Importin subunit alpha (Kap-alpha1) in Drosophila melanogaster

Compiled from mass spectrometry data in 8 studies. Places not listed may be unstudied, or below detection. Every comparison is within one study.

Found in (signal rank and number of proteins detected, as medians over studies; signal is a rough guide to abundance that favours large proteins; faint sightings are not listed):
• testis  no. 940 of 5700 (1 study)
• S2R+ cells  no. 1400 of 4200 (1 study)
• larva  no. 2000 of 5100 (2 studies, 1500 to 2400)
• prepupa  no. 2700 of 6900 (1 study)
• head  no. 2800 of 5800 (2 studies, 2700 to 2900)

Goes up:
• P. entomophila infection (16 h) vs uninfected [dissected guts of adult male Drosophila melanogaster]: 1.5-fold (n=5)
• P. entomophila infection (16 h) vs uninfected [dissected guts of adult female Drosophila melanogaster]: 1.7-fold (n=5)
• salm knockdown vs wild type [indirect flight muscles of adult Drosophila melanogaster]: 1.5-fold (n=2)

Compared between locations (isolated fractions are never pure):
• jump muscle vs flight muscle [Drosophila melanogaster]: 1.5-fold higher (n=2)